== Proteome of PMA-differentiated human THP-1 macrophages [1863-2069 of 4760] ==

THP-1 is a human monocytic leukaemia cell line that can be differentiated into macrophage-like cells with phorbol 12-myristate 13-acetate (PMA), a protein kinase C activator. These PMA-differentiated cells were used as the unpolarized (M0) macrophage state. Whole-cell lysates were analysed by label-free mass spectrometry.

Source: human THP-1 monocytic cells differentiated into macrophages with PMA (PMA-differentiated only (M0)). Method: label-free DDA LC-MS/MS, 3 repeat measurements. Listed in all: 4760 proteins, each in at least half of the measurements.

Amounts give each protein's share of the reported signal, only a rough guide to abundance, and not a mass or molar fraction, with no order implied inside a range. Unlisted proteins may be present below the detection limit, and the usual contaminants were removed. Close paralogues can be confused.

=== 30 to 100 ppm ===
ABCF2 – ATP-binding cassette sub-family F member 2
ABHD10 – Palmitoyl-protein thioesterase ABHD10, mitochondrial
ABR – Active breakpoint cluster region-related protein
ACAP2 – Arf-GAP with coiled-coil, ANK repeat and PH domain-containing protein 2
ACSL5 – Long-chain-fatty-acid--CoA ligase 5
ALDH18A1 – Delta-1-pyrroline-5-carboxylate synthase
ANKHD1 – Ankyrin repeat and KH domain-containing protein 1
APMAP – Adipocyte plasma membrane-associated protein
ARF5 – ADP-ribosylation factor 5
ARFGEF1 – Brefeldin A-inhibited guanine nucleotide-exchange protein 1
ARFIP1 – Arfaptin-1
ARHGAP30 – Rho GTPase-activating protein 30
ARHGAP9 – Rho GTPase-activating protein 9
ARL1 – ADP-ribosylation factor-like protein 1
ARPC5L – Actin-related protein 2/3 complex subunit 5-like protein
ASAH1 – Acid ceramidase
ASNS – Asparagine synthetase [glutamine-hydrolyzing]
ASPH – Aspartyl/asparaginyl beta-hydroxylase
ATP5F1EP2 – ATP synthase subunit epsilon-like protein, mitochondrial
ATP6AP1 – V-type proton ATPase subunit S1
ATP6AP2 – Renin receptor
ATP6V0A1 – V-type proton ATPase 116 kDa subunit a 1
BABAM2 – BRISC and BRCA1-A complex member 2
BAG5 – BAG family molecular chaperone regulator 5
BAX – Apoptosis regulator BAX
CD82 – CD82 antigen
CDK5RAP3 – CDK5 regulatory subunit-associated protein 3
CDKN2C – Cyclin-dependent kinase 4 inhibitor C
CDYL – Chromodomain Y-like protein
CLEC11A – C-type lectin domain family 11 member A
CLPB – Mitochondrial disaggregase
CLPX – ATP-dependent clpX-like chaperone, mitochondrial
COPS2 – COP9 signalosome complex subunit 2
COPS6 – COP9 signalosome complex subunit 6
CPNE2 – Copine-2
CPPED1 – Serine/threonine-protein phosphatase CPPED1
CSNK2A2 – Casein kinase II subunit alpha'
CSTF2 – Cleavage stimulation factor subunit 2
CSTF2T – Cleavage stimulation factor subunit 2 tau variant
CUL5 – Cullin-5
CXorf38 – Uncharacterized protein CXorf38
CYB5A – Cytochrome b5
CYTH4 – Cytohesin-4
DCAF8 – DDB1- and CUL4-associated factor 8
DDX27 – Probable ATP-dependent RNA helicase DDX27
DEF6 – Differentially expressed in FDCP 6 homolog
DENR – Density-regulated protein
DHX30 – ATP-dependent RNA helicase DHX30
DNAJA3 – DnaJ homolog subfamily A member 3, mitochondrial
DNAJC1 – DnaJ homolog subfamily C member 1
DNASE2 – Deoxyribonuclease-2-alpha
DPF2 – Zinc finger protein ubi-d4
DYNLRB1 – Dynein light chain roadblock-type 1
EML4 – Echinoderm microtubule-associated protein-like 4
ERLIN1 – Erlin-1
EXOC4 – Exocyst complex component 4
EXOSC10 – Exosome complex component 10
FAF2 – FAS-associated factor 2
FAM3C – Protein FAM3C
FBP1 – Fructose-1,6-bisphosphatase 1
FKBP2 – Peptidyl-prolyl cis-trans isomerase FKBP2
GABARAPL2 – Gamma-aminobutyric acid receptor-associated protein-like 2
GAK – Cyclin-G-associated kinase
GAR1 – H/ACA ribonucleoprotein complex subunit 1
GATM – Glycine amidinotransferase, mitochondrial
GIGYF2 – GRB10-interacting GYF protein 2
GK – Glycerol kinase
GLIPR2 – Golgi-associated plant pathogenesis-related protein 1
GLYR1 – Cytokine-like nuclear factor N-PAC
GMPPB – Mannose-1-phosphate guanylyltransferase catalytic subunit beta
GNA13 – Guanine nucleotide-binding protein subunit alpha-13
GORASP2 – Golgi reassembly-stacking protein 2
GPNMB – Transmembrane glycoprotein NMB
GPS1 – COP9 signalosome complex subunit 1
GPSM3 – G-protein-signaling modulator 3
GTF2F2 – General transcription factor IIF subunit 2
HAGH – Hydroxyacylglutathione hydrolase, mitochondrial
HDDC2 – 5'-deoxynucleotidase HDDC2
HDGFL2 – Hepatoma-derived growth factor-related protein 2
HEATR1 – HEAT repeat-containing protein 1
HEBP1 – Heme-binding protein 1
HNMT – Histamine N-methyltransferase
HS2ST1 – Heparan sulfate 2-O-sulfotransferase 1
HYPK – Huntingtin-interacting protein K
IFT25 – Intraflagellar transport protein 25 homolog
IRS2 – Insulin receptor substrate 2
KANK1 – KN motif and ankyrin repeat domain-containing protein 1
LARP4B – La-related protein 4B
LARP7 – La-related protein 7
LPP – Lipoma-preferred partner
LRRC8C – Volume-regulated anion channel subunit LRRC8C
LSM7 – U6 snRNA-associated Sm-like protein LSm7
LTV1 – Protein LTV1 homolog
LYAR – Cell growth-regulating nucleolar protein
LYPLA2 – Acyl-protein thioesterase 2
M6PR – Cation-dependent mannose-6-phosphate receptor
MAPKAPK2 – MAP kinase-activated protein kinase 2
MARCKSL1 – MARCKS-related protein
ME1 – NADP-dependent malic enzyme
MORC3 – MORC family CW-type zinc finger protein 3
MRPL37 – Large ribosomal subunit protein mL37
MTHFD1L – Monofunctional C1-tetrahydrofolate synthase, mitochondrial
MYBBP1A – Myb-binding protein 1A
MYO9B – Unconventional myosin-IXb
NCAPH – Condensin complex subunit 2
NCF4 – Neutrophil cytosol factor 4
NCK1 – SH2/SH3 adapter protein NCK1
NEDD8 – Ubiquitin-like protein NEDD8
NEK6 – Serine/threonine-protein kinase Nek6
NELFA – Negative elongation factor A
NHERF1 – Na(+)/H(+) exchange regulatory cofactor NHE-RF1
NIPSNAP3A – Protein NipSnap homolog 3A
NOTCH1 – Neurogenic locus notch homolog protein 1
NRP1 – Neuropilin-1
NT5C – 5'(3')-deoxyribonucleotidase, cytosolic type
NT5C2 – Cytosolic purine 5'-nucleotidase
NUDT4 – Diphosphoinositol polyphosphate phosphohydrolase 2
NUP160 – Nuclear pore complex protein Nup160
NUP54 – Nucleoporin p54
OAS1 – 2'-5'-oligoadenylate synthase 1
OTUD6B – Deubiquitinase OTUD6B
PAF1 – RNA polymerase II-associated factor 1 homolog
PAPOLA – Poly(A) polymerase alpha
PFDN4 – Prefoldin subunit 4
PGRMC1 – Membrane-associated progesterone receptor component 1
PIK3R1 – Phosphatidylinositol 3-kinase regulatory subunit alpha
PIN1 – Peptidyl-prolyl cis-trans isomerase NIMA-interacting 1
PLRG1 – Pleiotropic regulator 1
PLS3 – Plastin-3
PMPCA – Mitochondrial-processing peptidase subunit alpha
PPIL4 – Peptidyl-prolyl cis-trans isomerase-like 4
PPME1 – Protein phosphatase methylesterase 1
PPP1CB – Serine/threonine-protein phosphatase PP1-beta catalytic subunit
PPP6R3 – Serine/threonine-protein phosphatase 6 regulatory subunit 3
PRRC1 – Protein PRRC1
PSMD9 – 26S proteasome non-ATPase regulatory subunit 9
PUM3 – Pumilio homolog 3
PYCR2 – Pyrroline-5-carboxylate reductase 2
Q6ZSR9 – Uncharacterized protein FLJ45252
RALB – Ras-related protein Ral-B
RASA1 – Ras GTPase-activating protein 1
RBM27 – RNA-binding protein 27
RCSD1 – CapZ-interacting protein
RELB – Transcription factor RelB
RGS10 – Regulator of G-protein signaling 10
RHOT2 – Mitochondrial Rho GTPase 2
RING1 – E3 ubiquitin-protein ligase RING1
RLF – Zinc finger protein Rlf
RMDN1 – Regulator of microtubule dynamics protein 1
RP2 – Protein XRP2
RPA2 – Replication protein A 32 kDa subunit
RPA3 – Replication protein A 14 kDa subunit
RPL7L1 – Ribosomal protein uL30-like
RRP9 – U3 small nucleolar RNA-interacting protein 2
SAR1A – Small COPII coat GTPase SAR1A
SCAF11 – Protein SCAF11
SEC11A – Signal peptidase complex catalytic subunit SEC11A
SF3B5 – Splicing factor 3B subunit 5
SHFL – Shiftless antiviral inhibitor of ribosomal frameshifting protein
SHTN1 – Shootin-1
SIN3A – Paired amphipathic helix protein Sin3a
SIPA1 – Signal-induced proliferation-associated protein 1
SIRPA – Tyrosine-protein phosphatase non-receptor type substrate 1
SKIC8 – Superkiller complex protein 8
SLPI – Antileukoproteinase
SMCHD1 – Structural maintenance of chromosomes flexible hinge domain-containing protein 1
SNX27 – Sorting nexin-27
SPCS3 – Signal peptidase complex subunit 3
SPG21 – Maspardin
STX12 – Syntaxin-12
SYAP1 – Synapse-associated protein 1
SYMPK – Symplekin
TBC1D9B – TBC1 domain family member 9B
TBCB – Tubulin-folding cofactor B
TEX264 – Testis-expressed protein 264
TFEB – Transcription factor EB
TFPI2 – Tissue factor pathway inhibitor 2
THOC1 – THO complex subunit 1
TIMM13 – Mitochondrial import inner membrane translocase subunit Tim13
TIMM9 – Mitochondrial import inner membrane translocase subunit Tim9
TM9SF3 – Transmembrane 9 superfamily member 3
TMED2 – Transmembrane emp24 domain-containing protein 2
TMF1 – TATA element modulatory factor
TNPO3 – Transportin-3
TPD52 – Tumor protein D52
TRIP12 – E3 ubiquitin-protein ligase TRIP12
TRMT112 – Multifunctional methyltransferase subunit TRM112-like protein
TSC22D4 – TSC22 domain family protein 4
TSG101 – Tumor susceptibility gene 101 protein
TSPO – Translocator protein
TST – Thiosulfate sulfurtransferase
TXLNA – Alpha-taxilin
TYROBP – TYRO protein tyrosine kinase-binding protein
UAP1L1 – UDP-N-acetylhexosamine pyrophosphorylase-like protein 1
UBXN7 – UBX domain-containing protein 7
UFM1 – Ubiquitin-fold modifier 1
UQCR10 – Cytochrome b-c1 complex subunit 9
UQCRQ – Cytochrome b-c1 complex subunit 8
USP39 – Ubiquitin carboxyl-terminal hydrolase 39
WDR5 – WD repeat-containing protein 5
XPO5 – Exportin-5
YKT6 – Synaptobrevin homolog YKT6
YME1L1 – ATP-dependent zinc metalloprotease YME1L1
ZC3H15 – Zinc finger CCCH domain-containing protein 15
ZFP36L1 – mRNA decay activator protein ZFP36L1
ZNG1A – Zinc-regulated GTPase metalloprotein activator 1A
ZRANB2 – Zinc finger Ran-binding domain-containing protein 2